== Homo sapiens MDP1 (Magnesium-dependent phosphatase 1) (entries 1 to 156 of 312) ==

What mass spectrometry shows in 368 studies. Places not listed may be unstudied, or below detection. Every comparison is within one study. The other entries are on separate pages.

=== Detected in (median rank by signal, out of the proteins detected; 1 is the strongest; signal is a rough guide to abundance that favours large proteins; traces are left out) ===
- iPSC-derived midbrain progenitor cells  #440 of 6700 (1 study)
- HUVEC-CS cells  #820 of 5900 (1 study)
- articular chondrocytes  #1100 of 7200 (1 study)
- NCI-H929 cells  #1200 of 8500 (1 study)
- JJN-3 cells  #1500 of 8400 (1 study)
- bone marrow plasma cells  #1100 of 3900 (1 study)
- blood  #1200 of 3400 (1 study)
- iPSC-derived dopaminergic neurons  #2100 of 8800 (1 study)
- NCI-H2030 cells  #1700 of 6200 (1 study)
- double-positive cells  #1800 of 5800 (1 study)
- substantia nigra  #1700 of 5200 (1 study)
- lymphoma cell lines  #2300 of 9100 (1 study)
- iPSC-derived midbrain dopaminergic neurons  #2000 of 6800 (2 studies, 1300 to 2700)
- carotid atherosclerotic plaque  #1600 of 4400 (1 study)
- medulloblastoma tumor  #2200 of 8300 (1 study)
- pancreatic neuroendocrine neoplasm  #2100 of 7000 (1 study)
- neurons  #1900 of 5800 (1 study)
- interventricular septum  #1900 of 5400 (1 study)
- pancreatic islets  #1800 of 5200 (2 studies, 1600 to 2100)
- adrenal gland  #2100 of 6900 (2 studies, 1400 to 2800)
- skeletal muscle  #1700 of 4400 (4 studies, 1300 to 2600)
- naive T cells  #1900 of 5400 (1 study)
- BT-474 cells  #2000 of 6100 (3 studies, 1900 to 4000)
- kidney tubules  #1900 of 5000 (1 study)
- skin  #1900 of 5200 (3 studies, 1300 to 2700)
- left ventricle  #2100 of 6200 (3 studies, 1600 to 3200)
- telencephalic organoids  #2000 of 5900 (1 study)
- ovarian tumor  #2400 of 8100 (2 studies, 1900 to 2900)
- heart left ventricle  #2000 of 5600 (2 studies, 2000 to 2100)
- hippocampal graft (Homo sapiens with Mus musculus)  #2400 of 7600 (1 study)
- brain  #2000 of 4900 (4 studies, 1500 to 4000)
- chronic lymphocytic leukemia cells  #1800 of 4000 (2 studies)
- skin tumor  #2300 of 6500 (1 study)
- jejunal mucosa  #2300 of 6400 (1 study)
- aortic valve  #1800 of 3800 (1 study)
- memory T cells  #2200 of 5500 (1 study)
- SK-N-BE(2) cells  #1900 of 3800 (1 study)
- kidney  #2400 of 6400 (1 study)
- neural progenitor cells  #2500 of 6500 (2 studies, 2400 to 2500)
- tumor  #2400 of 6200 (1 study)
- A549 cells  #2700 of 7400 (14 studies, middle half 2100 to 3400)
- H1299 cells  #2800 of 7500 (2 studies, 2000 to 3500)
- peripheral blood mononuclear cells  #2600 of 6500 (2 studies, 890 to 4200)
- rectal cancer  #2000 of 4000 (1 study)
- right ventricle myocardium  #1700 of 2600 (1 study)
- platelets  #1900 of 3500 (3 studies, 1700 to 2000)
- MFM223 and MDA-MB-231 cells  #2700 of 6900 (1 study)
- entorhinal cortex  #2300 of 4800 (1 study)
- iPSC-derived cardiac cells  #2700 of 6800 (1 study)
- medulloblastoma  #2900 of 7700 (2 studies, 2200 to 3600)
- MM.1S cells  #2700 of 6800 (3 studies, 2500 to 3200)
- exocrine pancreas  #2700 of 6700 (1 study)
- A375 cells  #2700 of 6200 (3 studies, 2600 to 3000)
- heart  #2200 of 4300 (2 studies)
- QBI-293 cells  #2800 of 7000 (1 study)
- SK-MEL-147 cells  #3000 of 8000 (1 study)
- MCF-7 cells  #2700 of 6400 (9 studies, middle half 2400 to 3300)
- Jurkat cells  #2800 of 6700 (10 studies, middle half 2100 to 3300)
- MDA-MB-231 cells  #2900 of 7300 (8 studies, middle half 2500 to 3800)
- myocardium  #1800 of 2800 (1 study)
- 1321N1 cells  #3600 of 11000 (1 study)
- blood neutrophils  #2200 of 3900 (4 studies, 1400 to 2500)
- cerebral organoids  #3000 of 7200 (4 studies, 2600 to 3300)
- SK-N-BE(2)-C cells  #2400 of 4700 (1 study)
- 22Rv1 cells  #2700 of 6000 (5 studies, 1400 to 3900)
- Ramos cells  #2900 of 6700 (2 studies, 2500 to 3300)
- UM-UC-3 cells  #2000 of 3100 (1 study)
- mobilized peripheral blood CD34+ cells  #3300 of 8300 (1 study)
- differentiated neural progenitor cells  #2800 of 5900 (1 study)
- synovial membrane  #3000 of 7000 (1 study)
- HepG2 cells  #3200 of 7700 (10 studies, middle half 2600 to 3700)
- pelvis bone marrow  #2700 of 5500 (1 study)
- teratoma  #2100 of 3400 (1 study)
- SEM cells  #3300 of 8100 (1 study)
- pancreas  #2700 of 5400 (2 studies, 2600 to 2800)
- NCI-H660 cells  #3600 of 9500 (1 study)
- MV4-11 cells  #3300 of 8100 (2 studies, 2700 to 4000)
- jejunal enteroids  #3100 of 6700 (1 study)
- leukemic stem/progenitor cells  #3300 of 7800 (1 study)
- medulla oblongata  #2000 of 2900 (1 study)
- HT-29 cells  #3600 of 9100 (3 studies, 3000 to 4500)
- B cells  #2700 of 4900 (2 studies, 1900 to 3400)
- hepatocytes  #2300 of 3500 (1 study)
- glioblastoma cells  #3600 of 8700 (2 studies, 2700 to 4400)
- cerebellum  #2400 of 3900 (1 study)
- liver  #2800 of 4900 (8 studies, middle half 2600 to 3100)
- perirhinal cortex  #2800 of 4900 (1 study)
- KMS-34 cells  #2700 of 4700 (1 study)
- mesangial cells  #3300 of 6800 (1 study)
- Huh7 cells  #3800 of 9000 (4 studies, 2200 to 4500)
- PC-3 cells  #3400 of 7200 (4 studies, 3300 to 3600)
- NB1 cells  #3600 of 8300 (2 studies, 3000 to 4300)
- RPMI-8226 cells  #3200 of 6200 (2 studies, 3100 to 3200)
- DLD-1 cells  #3900 of 9300 (2 studies, 3700 to 4000)
- jejunal enterocytes  #3100 of 6200 (1 study)
- right atrium  #2900 of 5200 (1 study)
- HEK293A cells  #2700 of 4400 (1 study)
- monocyte-derived macrophages  #2800 of 4700 (2 studies, 2200 to 3400)
- HCT116 cells  #3500 of 7400 (7 studies, 1600 to 6300)
- HEK293T cells  #3500 of 7200 (15 studies, middle half 2500 to 4500)
- Merkel cell carcinoma xenograft tumor (Homo sapiens with Mus musculus)  #4300 of 11000 (1 study)
- T cells  #3000 of 5300 (2 studies, 2500 to 3500)
- mammary xenograft tumor (Homo sapiens with Mus musculus)  #3800 of 8100 (1 study)
- LX-2 cells  #3600 of 7300 (2 studies, 3500 to 3600)
- DAOY cells  #3500 of 7000 (1 study)
- prostate cancer cells  #4100 of 9600 (1 study)
- TT cells  #3800 of 8100 (1 study)
- prefrontal cortex  #3900 of 8500 (1 study)
- CA1 region of hippocampus  #3100 of 5300 (1 study)
- skull bone marrow  #2800 of 4300 (1 study)
- H441 cells  #3700 of 7700 (2 studies, 3600 to 3900)
- granulosa cells  #3100 of 5200 (2 studies, 2900 to 3300)
- SK-MEL-2 cells  #3400 of 6600 (1 study)
- colorectal tumor  #4300 of 10000 (1 study)
- OPM-2 cells  #3900 of 8100 (1 study)
- HUVEC  #4100 of 8900 (2 studies, 3900 to 4200)
- nasal mucosa  #2700 of 4000 (1 study)
- frontal cortex  #2800 of 4100 (3 studies, 2100 to 3400)
- lung endothelial cells  #4000 of 8500 (1 study)
- T47D cells  #3300 of 5800 (2 studies, 2600 to 4000)
- AC16 cells  #3500 of 6500 (2 studies)
- LPS141 cells  #3500 of 6600 (1 study)
- liver metastasis  #3700 of 7000 (1 study)
- RC-K8 cells  #3900 of 7800 (1 study)
- retinal pigment epithelium  #3700 of 7100 (1 study)
- aortic endothelial cells  #4100 of 8600 (1 study)
- AGS cells  #3600 of 6400 (2 studies, 3400 to 3800)
- microglia  #3800 of 7200 (1 study)
- MOLT-4 cells  #3200 of 5000 (1 study)
- A549 cells (Homo sapiens with Influenza B virus)  #3300 of 5300 (1 study)
- T-ALL cells  #3900 of 7500 (1 study)
- hippocampus  #3100 of 4700 (2 studies, 2900 to 3300)
- VL-17A cells  #3500 of 6100 (1 study)
- HFFF2 cells  #3700 of 6700 (1 study)
- A2780 cells  #3500 of 6100 (4 studies, 1300 to 5200)
- brain endothelial cells  #4200 of 8500 (1 study)
- CD34+ hematopoietic stem/progenitor cells  #3800 of 7000 (1 study)
- MCF7 and T47D cells  #3900 of 7400 (1 study)
- liver endothelial cells  #4200 of 8400 (1 study)
- HEK293 cells  #3800 of 7100 (17 studies, middle half 3200 to 4400)
- A431 cells  #3000 of 4400 (1 study)
- GSC456 glioblastoma stem cells  #3800 of 7000 (1 study)
- U2OS cells  #3900 of 7400 (7 studies, 3600 to 4700)
- MRC-5 cells  #3500 of 5900 (1 study)
- high-grade glioma  #3100 of 4600 (1 study)
- anterior lens capsule  #3400 of 5500 (1 study)
- white matter  #3300 of 5200 (2 studies, 2100 to 4600)
- SK-MEL-239 cells  #3200 of 4700 (1 study)
- AML cells  #3800 of 6600 (1 study)
- HFFF-TERT fibroblasts (Homo sapiens with human cytomegalovirus)  #3900 of 7300 (1 study)
- colon goblet cells  #3800 of 6800 (1 study)
- kidney endothelial cells  #4300 of 8500 (1 study)
- lung  #4400 of 8800 (3 studies, 3100 to 6500)
- colon organoids  #4000 of 7500 (1 study)
- A549 cells (Homo sapiens with Influenza A virus)  #4400 of 8800 (2 studies, 3100 to 5600)
- myotubes  #3200 of 4800 (1 study)